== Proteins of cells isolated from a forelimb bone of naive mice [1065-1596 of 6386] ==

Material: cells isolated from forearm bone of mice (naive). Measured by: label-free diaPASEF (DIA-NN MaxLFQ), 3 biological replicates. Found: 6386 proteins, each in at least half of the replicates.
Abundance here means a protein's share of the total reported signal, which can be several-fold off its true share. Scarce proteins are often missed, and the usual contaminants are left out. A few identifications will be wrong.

1065. Tmed5 [Q9CXE7]	0.014%
1066. Vps4b [P46467]	0.014%
1067. Nipsnap3a [B1AWZ3]	0.014%
1068. Tcerg1 [Q8CGF7]	0.014%
1069. Usp14 [Q9JMA1]	0.014%
1070. Hmox1 [P14901]	0.014%
1071. Smc3 [Q9CW03]	0.014%
1072. Ganc [Q8BVW0]	0.014%
1073. Dhx15 [O35286]	0.014%
1074. Glod4 [Q9CPV4]	0.014%
1075. Pdap1 [Q3UHX2]	0.014%
1076. Csk [P41241]	0.014%
1077. Eif4h [Q9WUK2]	0.014%
1078. Rrm1 [P07742]	0.014%
1079. Ca3 [P16015]	0.014%
1080. Zc3h7a [E9PWW6]	0.014%
1081. Nans [Q99J77]	0.014%
1082. Emb [P21995]	0.014%
1083. Gng12 [Q9DAS9]	0.014%
1084. Mad2l1 [Q9Z1B5]	0.014%
1085. Trip13 [Q3UA06]	0.014%
1086. Eps15l1 [Q60902]	0.014%
1087. Eif3h [Q91WK2]	0.014%
1088. Nup50 [Q9JIH2]	0.014%
1089. Kifc1 [Q9QWT9]	0.014%
1090. Acadm [P45952]	0.014%
1091. Nmral1 [Q8K2T1]	0.014%
1092. Ppp1r21 [Q3TDD9]	0.014%
1093. Suclg1 [Q9WUM5]	0.014%
1094. Was [P70315]	0.014%
1095. Sugt1 [Q9CX34]	0.014%
1096. Tmod2 [Q9JKK7]	0.014%
1097. Serpinh1 [P19324]	0.014%
1098. Xpo1 [Q6P5F9]	0.014%
1099. Myl2 [P51667]	0.014%
1100. Phb2 [O35129]	0.014%
1101. H1-1 [P43275]	0.014%
1102. Mthfd1l [Q3V3R1]	0.014%
1103. Sec61b [Q9CQS8]	0.014%
1104. Cpsf6 [Q6NVF9]	0.014%
1105. Top2a [Q01320]	0.014%
1106. Bag6 [Q9Z1R2]	0.014%
1107. Nolc1 [E9Q5C9]	0.014%
1108. Sh3glb1 [Q9JK48]	0.014%
1109. Tom1 [O88746]	0.014%
1110. Dtymk [P97930]	0.014%
1111. Psmd14 [O35593]	0.014%
1112. B4galnt1 [Q09200]	0.014%
1113. Pfdn2 [O70591]	0.014%
1114. Psmb7 [P70195]	0.014%
1115. Dcn [P28654]	0.014%
1116. Dnajc11 [Q5U458]	0.014%
1117. Rnaset2a/Rnaset2b [C0HKG5]	0.014%
1118. Snrpe [P62305]	0.014%
1119. Trappc3 [O55013]	0.014%
1120. Rbm15b [Q6PHZ5]	0.014%
1121. Ndufa13 [Q9ERS2]	0.014%
1122. Abcb9 [Q9JJ59]	0.013%
1123. Tubb6 [Q922F4]	0.013%
1124. Vinac1 [A2AP89]	0.013%
1125. Tapbp [Q9R233]	0.013%
1126. Lig1 [P37913]	0.013%
1127. Rpa1 [Q8VEE4]	0.013%
1128. Pik3ap1 [Q9EQ32]	0.013%
1129. Tut7 [Q5BLK4]	0.013%
1130. Pstpip1 [P97814]	0.013%
1131. Npc2 [Q9Z0J0]	0.013%
1132. Chd5/Chd4 [A2A8L1]	0.013%
1133. Dazap1 [Q9JII5]	0.013%
1134. Gyg1 [Q9R062]	0.013%
1135. Gimap4 [Q99JY3]	0.013%
1136. Txn2 [P97493]	0.013%
1137. Gpsm3 [Q3U1Z5]	0.013%
1138. Mocs3 [A2BDX3]	0.013%
1139. Myo1g [Q5SUA5]	0.013%
1140. Copa [Q8CIE6]	0.013%
1141. Adss1 [P28650]	0.013%
1142. Asns [Q61024]	0.013%
1143. Sbf1 [Q6ZPE2]	0.013%
1144. Lzic [Q8K3C3]	0.013%
1145. Lap3 [Q9CPY7]	0.013%
1146. Farsb [Q9WUA2]	0.013%
1147. Arhgap45 [Q3TBD2]	0.013%
1148. Tpp2 [Q64514]	0.013%
1149. Serpinf1 [P97298]	0.013%
1150. Fcer1g [P20491]	0.013%
1151. Inpp5f [Q8CDA1]	0.013%
1152. Acadvl [P50544]	0.013%
1153. Prep [Q9QUR6]	0.013%
1154. Ndufb10 [Q9DCS9]	0.013%
1155. Cbfb [Q08024]	0.013%
1156. Ndufa7 [Q9Z1P6]	0.013%
1157. Rbbp7 [Q60973]	0.013%
1158. Map3k3 [Q61084]	0.013%
1159. Ppp2r5a [Q6PD03]	0.013%
1160. Bid [P70444]	0.013%
1161. Znf106 [O88466]	0.013%
1162. Snrpd2 [P62317]	0.013%
1163. Atp6v1c2/Atp6v1c1 [Q99L60]	0.013%
1164. Zfp809 [G3X9G7]	0.013%, seen in 2 of 3
1165. Uggt1 [Q6P5E4]	0.013%
1166. P10404 (MLV-related proviral Env polyprotein)	0.013%
1167. Usp15 [Q8R5H1]	0.013%
1168. Tpr [F6ZDS4]	0.013%
1169. Sae1 [Q9R1T2]	0.013%
1170. Cttnbp2 [B9EJA2]	0.013%
1171. Atp2a2 [O55143]	0.013%
1172. Psma6 [Q9QUM9]	0.013%
1173. Bola2 [Q8BGS2]	0.013%
1174. Pfas [Q5SUR0]	0.013%
1175. Casp3 [P70677]	0.013%
1176. Npepps [Q11011]	0.013%
1177. Diaph1 [O08808]	0.013%
1178. Pgam2 [O70250]	0.013%
1179. Pnn [O35691]	0.013%
1180. Timm13 [P62075]	0.013%
1181. Cd47 [Q61735]	0.013%
1182. Lman1 [Q9D0F3]	0.013%
1183. Uros [P51163]	0.013%
1184. Btf3 [Q64152]	0.013%
1185. Myh7 [Q91Z83]	0.013%
1186. Dnm2 [P39054]	0.013%
1187. Treml1 [Q8K558]	0.013%
1188. Lsm8 [Q6ZWM4]	0.013%
1189. Aip [O08915]	0.013%
1190. Ap1b1/Ap2b1 [O35643]	0.013%
1191. Ugp2 [Q91ZJ5]	0.013%
1192. Smap2 [Q7TN29]	0.013%
1193. Ces2e [Q8BK48]	0.013%
1194. Blmh [Q8R016]	0.013%
1195. Ctsh [P49935]	0.013%
1196. Glrx3 [Q9CQM9]	0.013%
1197. Psmb3 [Q9R1P1]	0.013%
1198. Atp2a3 [Q64518]	0.013%
1199. Ak3 [Q9WTP7]	0.013%
1200. Slc2a3 [P32037]	0.013%
1201. Eci1 [P42125]	0.013%
1202. Prps1l1 [Q8C5R8]	0.013%
1203. Rnaseh2c [Q9CQ18]	0.013%
1204. Dad1 [P61804]	0.013%
1205. Apob [E9Q414]	0.013%
1206. Eif3b [Q8JZQ9]	0.013%
1207. U2surp [Q6NV83]	0.013%
1208. Snx2 [Q9CWK8]	0.013%
1209. Get3 [O54984]	0.013%
1210. Zbbx [Q0P5X5]	0.013%, seen in 2 of 3
1211. Hlf [Q8BW74]	0.013%
1212. Lypla1 [P97823]	0.013%
1213. Prcp [Q7TMR0]	0.013%
1214. Mtm1 [Q9Z2C5]	0.013%
1215. Flot1 [O08917]	0.013%
1216. Add1 [Q9QYC0]	0.013%
1217. Ccdc22 [Q9JIG7]	0.013%
1218. Ndufv2 [Q9D6J6]	0.013%
1219. Csnk2b [P67871]	0.013%
1220. Strap [Q9Z1Z2]	0.013%
1221. Bcr [Q6PAJ1]	0.013%
1222. Cstb [Q62426]	0.013%
1223. Mical1 [Q8VDP3]	0.013%
1224. Mlec [Q6ZQI3]	0.012%
1225. Gspt1 [Q8R050]	0.012%
1226. Rab44 [Q8CB87]	0.012%
1227. Snrnp200 [Q6P4T2]	0.012%
1228. Atp5mk [Q78IK2]	0.012%
1229. Adh5 [P28474]	0.012%
1230. Neb [A0A571BF58]	0.012%
1231. Gnb4 [P29387]	0.012%, seen in 2 of 3
1232. Lamtor5 [Q9D1L9]	0.012%
1233. Ppil1 [Q9D0W5]	0.012%
1234. Nudcd3 [Q8R1N4]	0.012%
1235. Rnpep [Q8VCT3]	0.012%
1236. Rps27/Rps27l [Q6ZWU9]	0.012%
1237. Mpp1 [P70290]	0.012%
1238. Luc7l2 [Q7TNC4]	0.012%
1239. Apobr [Q8VBT6]	0.012%
1240. Ndufb2 [Q9CPU2]	0.012%
1241. Tor1aip1 [Q921T2]	0.012%
1242. Uchl3 [Q9JKB1]	0.012%
1243. Hmox2 [O70252]	0.012%
1244. Psmb8 [P28063]	0.012%
1245. Fn3krp [Q8K274]	0.012%
1246. Arpp19 [P56212]	0.012%
1247. Plcg2 [Q8CIH5]	0.012%
1248. Smarce1 [O54941]	0.012%
1249. Gars1 [Q9CZD3]	0.012%
1250. Ero1a [Q8R180]	0.012%
1251. Atf1/Creb1 [P81269]	0.012%
1252. Top1mt [Q8R4U6]	0.012%
1253. Nup210 [Q9QY81]	0.012%
1254. Efhd1/Efhd2 [Q9D4J1]	0.012%
1255. Idh3g [P70404]	0.012%
1256. Cops2 [P61202]	0.012%
1257. Atp1b3 [P97370]	0.012%
1258. Atp6v1g1 [Q9CR51]	0.012%
1259. Uggt2 [E9Q4X2]	0.012%
1260. Plg [P20918]	0.012%
1261. Aifm1 [Q9Z0X1]	0.012%
1262. Xpo5 [Q924C1]	0.012%
1263. Fgr [P14234]	0.012%
1264. Ube2m [P61082]	0.012%
1265. Palm [Q9Z0P4]	0.012%
1266. Mpst [Q99J99]	0.012%
1267. Celf2 [Q9Z0H4]	0.012%
1268. Ipo7 [Q9EPL8]	0.012%
1269. Gspt2/Gspt1 [Q149F3]	0.012%
1270. Sash3 [Q8K352]	0.012%
1271. Hsph1 [Q61699]	0.012%
1272. Uaca [Q8CGB3]	0.012%
1273. Tmx4 [Q8C0L0]	0.012%
1274. Psat1 [Q99K85]	0.012%
1275. Actn3 [O88990]	0.012%
1276. Ppm1g [Q61074]	0.012%
1277. Eif3k [Q9DBZ5]	0.012%
1278. Gpx4 [O70325]	0.012%
1279. Ndufs6 [P52503]	0.012%
1280. Eif4g2 [Q62448]	0.012%
1281. C5 [P06684]	0.012%
1282. Ccdc171 [E9Q1U1]	0.012%
1283. Ckb [Q04447]	0.012%
1284. Phpt1 [Q9DAK9]	0.012%
1285. Puf60 [Q3UEB3]	0.012%
1286. Echdc3 [Q9D7J9]	0.012%, seen in 2 of 3
1287. Sf1 [Q64213]	0.012%
1288. Xpnpep1 [Q6P1B1]	0.012%
1289. Cad [B2RQC6]	0.012%
1290. Pgm2 [Q7TSV4]	0.012%
1291. Tsn [Q62348]	0.012%
1292. Steap3 [Q8CI59]	0.012%
1293. Fnbp1 [Q80TY0]	0.012%
1294. Decr1 [Q9CQ62]	0.012%
1295. Rcn3 [Q8BH97]	0.012%
1296. Apeh [Q8R146]	0.012%
1297. Eif3g [Q9Z1D1]	0.012%
1298. Smarca5 [Q91ZW3]	0.012%
1299. Hmgn2 [P09602]	0.012%
1300. Sub1 [P11031]	0.012%
1301. Dnajc9 [Q91WN1]	0.012%
1302. Ppp1r12a [Q9DBR7]	0.012%
1303. Lcp2 [Q60787]	0.012%
1304. Ighm [P01872]	0.012%
1305. Ptms [Q9D0J8]	0.011%
1306. Psmb6 [Q60692]	0.011%
1307. Lrrcc1 [Q69ZB0]	0.011%
1308. Isyna1 [Q9JHU9]	0.011%
1309. Ndufv1 [Q91YT0]	0.011%
1310. Lrpprc [Q6PB66]	0.011%
1311. Eloc [P83940]	0.011%
1312. Des [P31001]	0.011%
1313. Ampd2 [Q9DBT5]	0.011%
1314. Pex6 [Q99LC9]	0.011%, seen in 2 of 3
1315. Nit2 [Q9JHW2]	0.011%
1316. Hbb-bh1 [P04444]	0.011%
1317. Ccdc47 [Q9D024]	0.011%
1318. Prc1 [Q99K43]	0.011%
1319. Iars1 [Q8BU30]	0.011%
1320. Ndufa12 [Q7TMF3]	0.011%
1321. Npm3 [Q9CPP0]	0.011%
1322. Nucb2 [P81117]	0.011%
1323. Lyrm4 [Q8K215]	0.011%
1324. Derpc [P0CG14]	0.011%
1325. Stk26 [Q99JT2]	0.011%
1326. Prkaca/Prkacb [P05132]	0.011%
1327. Ap2b1 [Q9DBG3]	0.011%
1328. Mat2b [Q99LB6]	0.011%
1329. Pdcd6 [P12815]	0.011%
1330. Snx5 [Q9D8U8]	0.011%
1331. Siglec1 [Q62230]	0.011%
1332. Psmd7 [P26516]	0.011%
1333. Nup93 [Q8BJ71]	0.011%
1334. Mesd [Q9ERE7]	0.011%
1335. Eps15 [P42567]	0.011%
1336. Idh3b [Q91VA7]	0.011%
1337. Clns1a [Q61189]	0.011%
1338. Alpl [P09242]	0.011%
1339. Rab3d [P35276]	0.011%
1340. Srsf10 [Q9R0U0]	0.011%
1341. Rrbp1 [Q99PL5]	0.011%
1342. Rdx [P26043]	0.011%
1343. Kif5b [Q61768]	0.011%
1344. S100a10 [P08207]	0.011%
1345. Nras/Kras/Hras [P08556]	0.011%
1346. Capn1 [O35350]	0.011%
1347. Tfg [Q9Z1A1]	0.011%
1348. Abi1 [Q8CBW3]	0.011%
1349. Eif2s3x/Eif2s3y [Q9Z0N1]	0.011%
1350. Lox [P28301]	0.011%
1351. Spi1 [P17433]	0.011%
1352. Ilf3 [Q9Z1X4]	0.011%
1353. Gabpa [Q00422]	0.011%
1354. Fga [E9PV24]	0.011%
1355. Cnp [P16330]	0.011%
1356. Exoc4 [O35382]	0.011%
1357. Huwe1 [Q7TMY8]	0.011%
1358. Manf [Q9CXI5]	0.011%
1359. Grk2 [Q99MK8]	0.011%
1360. Ublcp1 [Q8BGR9]	0.011%
1361. Camsap2 [Q8C1B1]	0.011%
1362. Acaa1a [Q921H8]	0.011%
1363. Mob1a [Q921Y0]	0.011%
1364. Rps23 [P62267]	0.011%
1365. Ubtf [P25976]	0.011%
1366. Smchd1 [Q6P5D8]	0.011%
1367. Xpc [P51612]	0.011%
1368. Gnal [Q8CGK7]	0.011%
1369. Smim8 [Q9CQQ0]	0.011%
1370. Rab1a [P62821]	0.011%
1371. Fgb [Q8K0E8]	0.011%
1372. Ptpn13 [Q64512]	0.011%
1373. Ppp1r7 [Q3UM45]	0.011%
1374. Ubap2l [Q80X50]	0.011%
1375. Pygm [Q9WUB3]	0.011%
1376. Abcb10 [Q9JI39]	0.011%
1377. Ptpn11 [P35235]	0.011%
1378. Rpl36a [P83882]	0.011%
1379. Clic4 [Q9QYB1]	0.011%
1380. Lsm7 [Q9CQQ8]	0.011%
1381. Parvb [Q9ES46]	0.011%
1382. Tomm34 [Q9CYG7]	0.011%
1383. Inpp5d [Q9ES52]	0.011%
1384. Hdlbp [Q8VDJ3]	0.011%
1385. Ppp6r1 [Q7TSI3]	0.011%
1386. Sord [Q64442]	0.011%
1387. Pacsin2 [Q9WVE8]	0.011%
1388. Got1 [P05201]	0.011%
1389. Cggbp1 [Q8BHG9]	0.011%
1390. Psip1 [Q99JF8]	0.011%
1391. Cep131 [Q62036]	0.011%
1392. Dock8 [Q8C147]	0.011%
1393. Ube2h [P62257]	0.011%
1394. Mat2a [Q3THS6]	0.011%
1395. Umps [P13439]	0.011%
1396. Lonp1 [Q8CGK3]	0.011%
1397. Cybc1 [Q3TYS2]	0.011%
1398. Myoz1 [Q9JK37]	0.011%
1399. Rbm14 [Q8C2Q3]	0.011%
1400. Memo1 [Q91VH6]	0.011%
1401. Mocos [Q14CH1]	0.011%
1402. Hk2 [O08528]	0.011%
1403. Mfsd6 [Q8CBH5]	0.011%
1404. Gsdmd [Q9D8T2]	0.011%
1405. Iqgap2 [Q3UQ44]	0.011%
1406. Rpl28 [P41105]	0.011%
1407. Csde1 [Q91W50]	0.011%
1408. Smarcc1 [P97496]	0.011%
1409. Safb [D3YXK2]	0.011%
1410. Inca1 [Q6PKN7]	0.011%
1411. Bnip3l [Q9Z2F7]	0.011%
1412. Rasal2 [E9PW37]	0.011%, seen in 2 of 3
1413. Fasn [P19096]	0.011%
1414. Swt1 [Q9DBQ9]	0.011%
1415. Limd2 [Q8BGB5]	0.011%
1416. Map2 [P20357]	0.011%, seen in 2 of 3
1417. Dync1li1 [Q8R1Q8]	0.011%
1418. Crlf3 [Q9Z2L7]	0.011%
1419. Plscr1 [Q9JJ00]	0.011%
1420. H2-Q10 [P01898]	0.011%
1421. Tgfbi [P82198]	0.01%
1422. Pcmt1 [P23506]	0.01%
1423. Pds5a [Q6A026]	0.01%
1424. Eif3j1/Eif3j2 [Q3UGC7]	0.01%
1425. Tollip [Q9QZ06]	0.01%
1426. Atp6v1c1 [Q9Z1G3]	0.01%
1427. Arhgef2 [Q60875]	0.01%
1428. Ndufab1 [Q9CR21]	0.01%
1429. Adnp [Q9Z103]	0.01%
1430. Fcgr3 [P08508]	0.01%
1431. Mtrr [Q8C1A3]	0.01%
1432. Fubp3 [Q3TIX6]	0.01%
1433. Wipf1 [Q8K1I7]	0.01%
1434. Plcg1 [Q62077]	0.01%
1435. Adprh [P54923]	0.01%
1436. Sh3bp1 [P55194]	0.01%
1437. Hnrnpr [Q8VHM5]	0.01%
1438. Tubb3 [Q9ERD7]	0.01%
1439. Xrn2 [Q9DBR1]	0.01%
1440. Crkl [P47941]	0.01%
1441. Acads [Q07417]	0.01%
1442. Ddx3x [Q62167]	0.01%
1443. Plpbp [Q9Z2Y8]	0.01%
1444. Ubxn1 [Q922Y1]	0.01%
1445. Hsd11b1 [P50172]	0.01%
1446. Dnm1l [Q8K1M6]	0.01%
1447. Alox12 [P39655]	0.01%
1448. Arl6ip5 [Q8R5J9]	0.01%
1449. Meioc [A2AG06]	0.01%
1450. Ppp3r1 [Q63810]	0.01%
1451. Sephs1 [Q8BH69]	0.01%
1452. Gfus [P23591]	0.01%
1453. Stt3b [Q3TDQ1]	0.01%
1454. Slc25a11 [Q9CR62]	0.01%
1455. Pitpna [P53810]	0.01%
1456. Qdpr [Q8BVI4]	0.01%
1457. Edc4 [Q3UJB9]	0.01%
1458. Taok3 [Q8BYC6]	0.01%
1459. Sfxn1 [Q99JR1]	0.01%
1460. Ndufc2 [Q9CQ54]	0.01%
1461. Dnajb1 [Q9QYJ3]	0.01%
1462. Serping1 [P97290]	0.01%
1463. Skap2 [Q3UND0]	0.01%
1464. Naga [Q9QWR8]	0.01%
1465. Zfyve26 [Q5DU37]	0.01%
1466. Lrrc47 [Q505F5]	0.01%
1467. Rab21 [P35282]	0.01%
1468. Gpd2 [Q64521]	0.01%
1469. Aldh18a1 [Q9Z110]	0.01%
1470. Cnpy2 [Q9QXT0]	0.01%
1471. Pheta2 [Q14B98]	0.01%
1472. Slc25a12 [Q8BH59]	0.01%
1473. Bclaf1 [Q8K019]	0.01%
1474. Prpf8 [Q99PV0]	0.01%
1475. Rpl22l1 [Q9D7S7]	0.01%
1476. Zmpste24 [Q80W54]	0.01%
1477. Lsm4 [Q9QXA5]	0.01%
1478. Gtpbp4 [Q99ME9]	0.01%
1479. Pklr [P53657]	0.01%
1480. Col6a1 [Q04857]	0.01%
1481. Rbm17 [Q8JZX4]	0.01%
1482. 1810024B03Rik [Q8BWE1]	0.01%
1483. Bax [Q07813]	0.01%
1484. Fgfr1op2 [Q9CRA9]	0.01%
1485. Atad3a [Q925I1]	0.01%
1486. Ctsa [P16675]	0.01%
1487. Ccdc88b [Q4QRL3]	0.01%
1488. Gclm [O09172]	0.01%
1489. Btf3l4 [Q9CQH7]	0.01%
1490. Uhrf1 [Q8VDF2]	0.01%
1491. Ndufb6 [Q3UIU2]	0.0099%
1492. Hsd17b10 [O08756]	0.0099%
1493. Macf1 [Q9QXZ0]	0.0099%
1494. Ndufs8 [Q8K3J1]	0.0099%
1495. Aldh4a1 [Q8CHT0]	0.0099%
1496. Trim23 [Q8BGX0]	0.0099%
1497. Prpf31 [Q8CCF0]	0.0099%
1498. Tab2 [Q99K90]	0.0099%
1499. Hebp1 [Q9R257]	0.0099%
1500. Smc4 [Q8CG47]	0.0099%
1501. Ncstn [P57716]	0.0099%
1502. Arf6 [P62331]	0.0098%
1503. Lsm14a [Q8K2F8]	0.0098%
1504. Mycbp [Q9EQS3]	0.0098%
1505. Acot1/Acot2 [O55137]	0.0098%
1506. Apip [Q9WVQ5]	0.0098%
1507. Sec31a [Q3UPL0]	0.0098%
1508. Etfdh [Q921G7]	0.0098%
1509. Yars1 [Q91WQ3]	0.0098%
1510. Odf2l [Q9D478]	0.0098%
1511. Nudt21 [Q9CQF3]	0.0098%
1512. Lrpap1 [P55302]	0.0098%
1513. Picalm [Q7M6Y3]	0.0097%
1514. Gtf2a1 [Q99PM3]	0.0097%
1515. Gmps [Q3THK7]	0.0097%
1516. Ubl5 [Q9EPV8]	0.0097%
1517. Cdk1 [P11440]	0.0097%
1518. Sec11a [Q9R0P6]	0.0097%
1519. Mogs [Q80UM7]	0.0097%
1520. Pros1 [Q08761]	0.0097%
1521. Rab3a [P63011]	0.0097%
1522. Napa [Q9DB05]	0.0097%
1523. Igfbp6 [P47880]	0.0097%
1524. Tmed10 [Q9D1D4]	0.0097%
1525. Tmem14c [Q9CQN6]	0.0096%
1526. Rab32 [Q9CZE3]	0.0096%
1527. Padi4 [Q9Z183]	0.0096%
1528. Cpne1 [Q8C166]	0.0096%
1529. Psmd3 [P14685]	0.0096%
1530. Chmp4b [Q9D8B3]	0.0096%
1531. Eftud2 [O08810]	0.0096%
1532. Lrrfip2 [Q91WK0]	0.0096%
1533. Rtcb [Q99LF4]	0.0096%
1534. Gusb [P12265]	0.0096%
1535. Cox7a1 [P56392]	0.0096%
1536. Tiprl [Q8BH58]	0.0095%
1537. Skic8 [Q9ERF3]	0.0095%
1538. Ap1g1 [P22892]	0.0095%
1539. Arrb2 [Q91YI4]	0.0095%
1540. Supt6h [Q62383]	0.0095%
1541. Cisd2 [Q9CQB5]	0.0095%
1542. Acsl1 [P41216]	0.0095%
1543. Farsa [Q8C0C7]	0.0095%
1544. Spcs2 [Q9CYN2]	0.0095%
1545. Ube2l6 [Q9QZU9]	0.0095%
1546. Acyp1 [P56376]	0.0095%
1547. Pitrm1 [Q8K411]	0.0095%
1548. Rbm38 [Q62176]	0.0095%
1549. Slc14a1 [Q8VHL0]	0.0095%
1550. Cdc5l [Q6A068]	0.0095%
1551. Bin1 [O08539]	0.0095%
1552. Cyb5b [Q9CQX2]	0.0095%
1553. Tex2 [Q6ZPJ0]	0.0095%
1554. Ide [Q9JHR7]	0.0095%
1555. Baz1b [Q9Z277]	0.0095%
1556. Larp1 [Q6ZQ58]	0.0095%
1557. Sp110 [Q8BVK9]	0.0095%
1558. Ctss [O70370]	0.0095%
1559. Itga6 [Q61739]	0.0094%
1560. Cd74 [P04441]	0.0094%
1561. Faf1 [P54731]	0.0094%
1562. Lrrfip1 [Q3UZ39]	0.0094%
1563. Arhgap25 [Q8BYW1]	0.0094%
1564. Oxct1 [Q9D0K2]	0.0094%
1565. Nploc4 [P60670]	0.0094%
1566. Adam10 [O35598]	0.0094%
1567. Ddx6 [P54823]	0.0094%
1568. Ndufb1 [P0DN34]	0.0094%
1569. Rps29 [P62274]	0.0094%
1570. Rab18 [P35293]	0.0094%
1571. Snx1 [Q9WV80]	0.0094%
1572. Ube2c [Q9D1C1]	0.0094%
1573. Naxe [Q8K4Z3]	0.0093%
1574. Dcun1d1 [Q9QZ73]	0.0093%
1575. Ywhaq [P68254]	0.0093%
1576. Dync1i2 [O88487]	0.0093%
1577. Igbp1 [Q61249]	0.0093%
1578. Pfdn1 [Q9CWM4]	0.0093%
1579. Tmem161b [Q8C2L6]	0.0093%
1580. Pabpn1 [Q8CCS6]	0.0093%
1581. Bub3 [Q9WVA3]	0.0093%
1582. Timm44 [O35857]	0.0093%
1583. Cops4 [O88544]	0.0093%
1584. Mtatp8 [P03930]	0.0093%
1585. Col3a1 [P08121]	0.0093%
1586. Ranbp2 [Q9ERU9]	0.0093%
1587. Ilk [O55222]	0.0093%
1588. Mbnl2/Mbnl1 [Q8C181]	0.0093%
1589. Gtf2i [Q9ESZ8]	0.0092%
1590. Strn [O55106]	0.0092%
1591. RTRAF [Q9CQE8]	0.0092%
1592. Parp1 [P11103]	0.0092%
1593. Pspc1 [Q8R326]	0.0092%
1594. Impdh1 [P50096]	0.0092%
1595. Alox15 [P39654]	0.0092%
1596. Ncln [Q8VCM8]	0.0092%